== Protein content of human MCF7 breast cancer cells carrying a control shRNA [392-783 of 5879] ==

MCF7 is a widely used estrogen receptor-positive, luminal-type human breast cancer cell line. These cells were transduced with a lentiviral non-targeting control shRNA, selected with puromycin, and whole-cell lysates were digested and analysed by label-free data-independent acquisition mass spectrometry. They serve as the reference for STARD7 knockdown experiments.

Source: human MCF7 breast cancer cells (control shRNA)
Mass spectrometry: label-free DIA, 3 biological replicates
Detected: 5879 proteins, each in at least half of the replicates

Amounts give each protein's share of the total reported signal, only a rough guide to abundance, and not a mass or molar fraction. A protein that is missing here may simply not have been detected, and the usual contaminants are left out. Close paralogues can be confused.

HSPB8: 0.037%; GNAS: 0.037%; CTTN: 0.037%; FXR1: 0.037%; TALDO1: 0.036%; GATD3: 0.036%; BOLA2: 0.036%; TXNDC12: 0.036%; NDUFB8: 0.036%; SLC3A2: 0.036%; SDHA: 0.036%; EIF4A3: 0.036%; PRDX6: 0.036%; DSTN: 0.035%; GRPEL1: 0.035%; EIF3C: 0.035%; TXNDC5: 0.035%; SON: 0.035%; MYH14: 0.035%; NDUFB9: 0.035%; VAT1: 0.035%.
SDHB: 0.035%; NRAS: 0.035%; HDGF: 0.035%; FEN1: 0.035%; PGRMC2: 0.035%; ATP1B3: 0.034%; PARP1: 0.034%; UBA1: 0.034%; ABHD11: 0.034%; SCRIB: 0.034%; ECH1: 0.034%; AK4: 0.034%; PEBP1: 0.033%; SET: 0.033%; SRSF11: 0.033%; PRKDC: 0.033%; PTPN1: 0.033%; DDX1: 0.033%; TMED10: 0.033%; DDOST: 0.033%; CCT3: 0.032%.
RDX: 0.032%; SPINT2: 0.032%; DNPH1: 0.032%; PSMC4: 0.032%; COPA: 0.032%; DDX17: 0.032%; PSMA2: 0.032%; DHRS4: 0.032%; MRPL17: 0.032%; RACK1: 0.032%; ZNRD2: 0.031%; JUP: 0.031%; MCCC2: 0.031%; NDUFS1: 0.031%; SRP9: 0.031%; PRDX5: 0.031%; FTSJ3: 0.031%; RUVBL2: 0.031%; SNRPD2: 0.03%; MTHFD1: 0.03%; PPP2R1A: 0.03%.
WBP11: 0.03%; CPT1A: 0.03%; DERL1: 0.03%; TMX1: 0.03%; BCL2L2: 0.03%; MRPS34: 0.03%; RBM4: 0.03%; XRCC5: 0.03%; EMC8: 0.03%; ACP1: 0.03%; EIF5: 0.03%; NIPSNAP1: 0.03%; RAP1B: 0.03%; CAPRIN1: 0.03%; BAG6: 0.03%; PCMT1: 0.03%; THOC3: 0.03%; U2AF2: 0.03%; HMOX2: 0.03%; VAPA: 0.029%; LSM4: 0.029%.
MRPL43: 0.029%; PSMC3: 0.029%; NOLC1: 0.029%; DLAT: 0.029%; NSDHL: 0.029%; CBX5: 0.029%; RBM3: 0.029%; SF3B2: 0.029%; MRPL41: 0.029%; TECR: 0.029%; NHERF1: 0.029%; RCC1: 0.029%; OLA1: 0.029%; NDUFA2: 0.029%; CDH1: 0.029%; PGD: 0.029%; FDXR: 0.029%; XRCC6: 0.029%; DKC1: 0.028%; PQBP1: 0.028%; ARPC5: 0.028%.
TCP1: 0.028%; PSMA4: 0.028%; LIN7C: 0.028%; SLC25A1: 0.028%; SF3A3: 0.028%; DDX42: 0.028%; IDH3A: 0.027%; GNS: 0.027%; LRPAP1: 0.027%; HSPA4: 0.027%; NSUN2: 0.027%; UBE2M: 0.027%; NDUFA10: 0.027%; HPDL: 0.027%; TIMM13: 0.027%; DDX27: 0.027%; NQO1: 0.027%; RPL39: 0.027%; LXN: 0.027%; UBE2I: 0.027%; MYOF: 0.027%.
RBBP7: 0.027%; AIMP1: 0.027%; ACADVL: 0.027%; CAND1: 0.027%; CNPY2: 0.026%; MTHFD2: 0.026%; DUT: 0.026%; EIF3A: 0.026%; ABAT: 0.026%; GOT1: 0.026%; CAPN1: 0.026%; TACSTD2: 0.026%; MRPS28: 0.026%; CAPZB: 0.026%; PFKP: 0.026%; SF3B1: 0.026%; MRPS23: 0.026%; MRPS6: 0.026%; AHCY: 0.026%; CHD4: 0.026%; RCOR1: 0.026%.
PSMA6: 0.025%; LAMP2: 0.025%; PSMD11: 0.025%; OCIAD1: 0.025%; YWHAQ: 0.025%; DSP: 0.025%; BSG: 0.025%; SLC25A24: 0.025%; GFM1: 0.025%; LSM7: 0.025%; MYDGF: 0.025%; HNRNPUL1: 0.025%; EIF2S2: 0.025%; RPS24: 0.025%; STUB1: 0.025%; ACLY: 0.025%; PNPT1: 0.025%; PNKD: 0.024%; CKMT1A: 0.024%; SRP68: 0.024%; PSMD1: 0.024%.
PPL: 0.024%; YWHAG: 0.024%; DHX15: 0.024%; TIAL1: 0.024%; TOMM70: 0.024%; SURF6: 0.024%; PLRG1: 0.024%; HSD17B10: 0.024%; EWSR1: 0.024%; APRT: 0.024%; API5: 0.024%; PGAM1: 0.024%; SFN: 0.024%; EMD: 0.024%; EEA1: 0.024%; TXNDC17: 0.024%; RAI1: 0.024%; SLC25A13: 0.024%; EDF1: 0.024%; PRPF6: 0.024%; MYEF2: 0.024%.
PABPC4: 0.024%; CCDC47: 0.023%; RARS1: 0.023%; SF3A1: 0.023%; ZFPL1: 0.023%; RRS1: 0.023%; RPE: 0.023%; ERP44: 0.023%; BAZ1A: 0.023%; MRPL11: 0.023%; CYB5B: 0.023%; VBP1: 0.023%; SPTAN1: 0.023%; HP1BP3: 0.023%; FAM136A: 0.023%; NDUFC2: 0.023%; MCM5: 0.023%; CORO1B: 0.023%; CTNNB1: 0.023%; KIF5B: 0.022%; SMARCA5: 0.022%.
REEP5: 0.022%; DNAJA3: 0.022%; BOP1: 0.022%; CRABP2: 0.022%; S100A10: 0.022%; H1-10: 0.022%; MRPS16: 0.022%; PHF5A: 0.022%; NDUFB11: 0.022%; HMGB2: 0.022%; MCM6: 0.022%; ARPC4: 0.022%; MRPS7: 0.022%; ARPC3: 0.022%; VTA1: 0.022%; NSF: 0.022%; SF1: 0.022%; SPTBN1: 0.022%; NECTIN2: 0.022%; MRPL55: 0.022%; CMPK1: 0.022%.
PPIC: 0.022%; MRPL23: 0.022%; SNU13: 0.022%; GNL3: 0.022%; RBM39: 0.022%; PSMC5: 0.021%; HCFC1: 0.021%; EPCAM: 0.021%; ACOT1: 0.021%; CRKL: 0.021%; MYL1: 0.021%; MRPL45: 0.021%; EBNA1BP2: 0.021%; TPD52L1: 0.021%; SRRM2: 0.021%; CERS2: 0.021%; UQCC6: 0.021%; NFYB: 0.021%; RPL7L1: 0.021%; SPCS2: 0.021%; NSA2: 0.021%.
DNAJA1: 0.021%; NDUFB10: 0.021%; DDX23: 0.021%; XPO1: 0.021%; FAHD1: 0.021%; SUCLA2: 0.021%; RPS10: 0.021%; MYO1B: 0.02%; PSMC2: 0.02%; PSMD4: 0.02%; PES1: 0.02%; ACP2: 0.02%; DCTN2: 0.02%; EIF6: 0.02%; SRSF5: 0.02%; GCSH: 0.02%; MYH9: 0.02%; NIT2: 0.02%; PRPF19: 0.02%; CSDE1: 0.02%; TCERG1: 0.02%.
MAGED2: 0.02%; DENR: 0.02%; RBM25: 0.02%; COX5B: 0.02%; NAP1L4: 0.02%; NASP: 0.02%; UQCRH: 0.02%; HACD3: 0.02%; PSMA7: 0.02%; OGDH: 0.02%; GDI2: 0.02%; TRA2A: 0.019%; PDXDC1: 0.019%; ACIN1: 0.019%; NRP1: 0.019%; LNPEP: 0.019%; UQCRQ: 0.019%; RAB18: 0.019%; SMC1A: 0.019%; BDH1: 0.019%; SF3B6: 0.019%.
ZMPSTE24: 0.019%; CCAR1: 0.019%; PRKAR1A: 0.019%; NCBP2AS2: 0.019%; VCL: 0.019%; PDAP1: 0.019%; GRSF1: 0.019%; ETF1: 0.019%; PYCR2: 0.019%; RHOA: 0.019%; PRPF31: 0.019%; CORO1C: 0.019%; RRP1: 0.019%; NAP1L1: 0.019%; PRDX4: 0.019%; IK: 0.019%; HTATIP2: 0.019%; SNX3: 0.019%; MRPL13: 0.019%; PAPSS2: 0.018%; UFD1: 0.018%.
MT-ATP8: 0.018%; NOC2L: 0.018%; PARD6B: 0.018%; PDCD10: 0.018%; PKP3: 0.018%; GPD2: 0.018%; RAB11B: 0.018%; IMMT: 0.018%; MRPL21: 0.018%; PSMA3: 0.018%; TPT1: 0.018%; BAG3: 0.018%; PSMC6: 0.018%; DHCR7: 0.018%; FAM162A: 0.018%; RPL37: 0.018%; HNRNPH3: 0.018%; MRPL39: 0.018%; TTC1: 0.018%; EIF2S1: 0.018%; TARDBP: 0.018%.
SART3: 0.018%; DDX46: 0.018%; GPRC5A: 0.018%; UQCRC2: 0.018%; CD59: 0.018%; TMOD3: 0.018%; RBM22: 0.018%; ABCF2: 0.018%; TOR1AIP1: 0.018%; MRPL20: 0.018%; ACAT1: 0.018%; COPB2: 0.018%; RNH1: 0.018%; CRNKL1: 0.018%; ANP32A: 0.018%; FBL: 0.018%; CGN: 0.018%; SYTL2: 0.017%; MRPL46: 0.017%; FARSB: 0.017%; PGAM5: 0.017%.
TRMT112: 0.017%; PRPF3: 0.017%; ANXA5: 0.017%; PC: 0.017%; SUCLG2: 0.017%; LAP3: 0.017%; PSPC1: 0.017%; THEM6: 0.017%; PAICS: 0.017%; BTF3: 0.017%; ESRP2: 0.017%; UBE2N: 0.017%; SUB1: 0.017%; SSB: 0.017%; MCM4: 0.017%; IDH3G: 0.017%; NOP2: 0.017%; CORO7: 0.017%; PSMC1: 0.017%; LUC7L3: 0.017%; PUF60: 0.017%.
IVD: 0.017%; TMED9: 0.017%; LUC7L2: 0.017%; TCOF1: 0.017%; SBDS: 0.017%; PMPCB: 0.017%; UBQLN1: 0.017%; UPF1: 0.017%; MISP: 0.017%; PSME3: 0.017%; RAE1: 0.017%; S100A14: 0.017%; HNRNPDL: 0.017%; NOL7: 0.017%.